**Homo sapiens SETD9 – SET domain-containing protein 9**

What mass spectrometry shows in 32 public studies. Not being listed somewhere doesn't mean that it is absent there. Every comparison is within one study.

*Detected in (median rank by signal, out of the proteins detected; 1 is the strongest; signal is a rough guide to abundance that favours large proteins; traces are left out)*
- sperm; no. 2400 of 5000 (3 studies, 1500 to 4600)
- heart left ventricle; no. 3300 of 6800 (2 studies, 3100 to 3500)
- HEK293T cells; no. 4400 of 8500 (2 studies, 3000 to 5800)
- endothelial colony forming cells; no. 4700 of 8300 (1 study)
- PANC-1 cells; no. 4900 of 8400 (1 study)
- 1321N1 cells; no. 5900 of 11000 (1 study)
- U2OS cells; no. 4700 of 6700 (1 study)
- HMC3 cells; no. 5400 of 8200 (1 study)
- SH-SY5Y cells; no. 5700 of 8700 (1 study)
- D283 Med cells; no. 6400 of 9600 (1 study)

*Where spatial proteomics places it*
- mitochondrion; NCI-H1975 cells, NCI-H2009 cells, NCI-H727 cells, iNeurons

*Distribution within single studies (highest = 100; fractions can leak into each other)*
- T47D cells 100, CAL-51 cells 90, MCF7 cells 72, SUM149PT cells 63, down to HCC38 cells 45
- HCC2157 cells 100, SUM185PE cells 96, MDA-MB-468 cells 94, MDA-MB-453 cells 80, down to BT-549 cells 36
- 697 cells 100, COG-LL-355h cells 85, RCH-ACV cells 84, COG-LL-319h cells 80, down to P12-ICHIKAWA cells 24

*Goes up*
- human DLD-1 colorectal cancer cells | WEHI-092 (10 µM, 6 h) vs DMSO | quantified only in WEHI-092 6 h (n=5)
- human DLD-1 colorectal adenocarcinoma cells | WEHI-092 (6 h) vs DMSO | quantified only in WEHI-092 6 h (n=5)
- human HMC3 microglial cells | narciclasine (24 h) vs DMSO | 2.2× (n=3)
- proliferative early-passage human IMR90 lung fibroblasts | Inflachromene (5 days) vs untreated | quantified only in Inflachromene (n=3)
- human Ff-I01 iPSCs differentiated into hepatocyte-like cells in 2D culture | day 17 of differentiation vs day 0 iPSCs | 2.7× (n=2)
- human Ff-I01 iPSCs differentiated into hepatocyte-like cells in 2D culture | day 21 of differentiation vs day 0 iPSCs | 2.1× (n=3)
- human JMSU1 bladder cancer cells | erdafitinib-resistant vs parental | 2.4× (n=3)
- human PANC-1 pancreatic cancer cells | PRLX-93936 (500 nM, 10 h) vs DMSO | 1.8× (n=3)
- human PaTu-8902 pancreatic cancer cells | 500 nM brequinar (7 days) vs DMSO | 1.6× (n=3)
- human PaTu-8902 pancreatic cancer cells | 5 uM brequinar (7 days) vs DMSO | 1.6× (n=3)
- human PaTu-8988T pancreatic cancer cells | 5 uM brequinar (24 h) vs DMSO | 1.5× (n=3)
- in vitro differentiated human SGBS adipocytes | 10 µM TBBPA vs DMSO (4 days) | 1.5× (n=4)
- human SH-SY5Y neuroblastoma cells | differentiation for 10 days vs undifferentiated, wild type | 2.8× (n=3)

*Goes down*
- human HEK293T cells | chronic heat stress 39 °C for 1 day vs 37 °C, Hsp90β knockout | 3.1× (n=3)
- human HEK293T cells | chronic heat stress 39 °C for 4 days vs 37 °C, Hsp90β knockout | 2.5× (n=3)
- H9 human embryonic stem cells differentiating into induced neurons by NGN2 induction | day 2 vs day 0 of neuronal differentiation | 1.3× (n=2)
- H9 human embryonic stem cells differentiating into induced neurons by NGN2 induction | day 4 vs day 0 of neuronal differentiation | 1.3× (n=2)
- human KOLF2.1J iPSCs differentiated into neurons in culture | day 7 of neuronal differentiation vs undifferentiated iPSCs | 1.7× (n=5)
- human Ff-I01 iPSCs differentiated into hepatocyte-like cells in 2D culture | day 4 of differentiation vs day 0 iPSCs | 1.7× (n=2)

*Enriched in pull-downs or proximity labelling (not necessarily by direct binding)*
- streptavidin pull-downs of mitochondrial fractions from human cultured cells expressing TurboID (BF) fusions | NDUFA9 pull-down vs mitochondrial-targeted control, empty vector, DMSO | quantified only in NDUFA9 empty DMSO (n=3)
- anti-His pull-downs from human HEK293T Flp-In T-REx cells after DSP cross-linking and digitonin lysis | AFG3L2-His pull-down vs cells without His-tagged bait | 3× (n=4)
- anti-His pull-downs from human HEK293T Flp-In T-REx cells after DSP cross-linking and digitonin lysis | AFG3L2 E408Q-His pull-down vs cells without His-tagged bait | 3.5× (n=4)